Putative guide RNA associated protein, GAP2 (C4B63_76g32) in Trypanosoma cruzi

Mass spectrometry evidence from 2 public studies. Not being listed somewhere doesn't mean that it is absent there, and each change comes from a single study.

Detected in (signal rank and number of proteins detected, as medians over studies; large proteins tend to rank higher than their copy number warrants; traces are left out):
- trypomastigotes — rank 810 of 2300 (1 study)

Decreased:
- Trypanosoma cruzi Sylvio X10 metacyclic trypomastigotes purified from culture vs Trypanosoma cruzi Sylvio X10 epimastigotes from axenic culture; metacyclic trypomastigotes vs epimastigotes: 4.5x (n=4)
- Trypanosoma cruzi Sylvio X10 amastigotes purified from infected H9-C2 cardiomyocyte cultures vs Trypanosoma cruzi Sylvio X10 epimastigotes from axenic culture; amastigotes vs epimastigotes: 1.9x (n=4)
- Trypanosoma cruzi Sylvio X10 cell culture-derived trypomastigotes from infected H9-C2 cardiomyocyte cultures vs Trypanosoma cruzi Sylvio X10 epimastigotes from axenic culture; cell-derived trypomastigotes vs epimastigotes: 2.9x (n=4)